Title: CHLRE_13g568900v5 (Uncharacterized protein) in Chlamydomonas reinhardtii

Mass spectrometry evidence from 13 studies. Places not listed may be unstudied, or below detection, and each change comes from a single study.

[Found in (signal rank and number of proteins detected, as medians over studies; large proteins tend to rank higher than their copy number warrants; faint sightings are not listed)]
• cultured cells [no. 310 of 2600 (11 studies, middle half 190 to 380)]

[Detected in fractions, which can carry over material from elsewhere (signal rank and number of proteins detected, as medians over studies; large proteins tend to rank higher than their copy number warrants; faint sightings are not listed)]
• culture medium [no. 110 of 450 (1 study)]
• cultured cells, thylakoids [no. 440 of 2200 (1 study)]

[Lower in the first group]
• Chlamydomonas reinhardtii CC-4349 cells grown photoautotrophically; very low CO2 (24 h) vs high CO2, in wild type: 1.6x (n=6)
• Chlamydomonas reinhardtii CC-4349 cells grown photoautotrophically; very low CO2 (24 h) vs high CO2, in CP12 deletion mutant: 1.5x (n=6)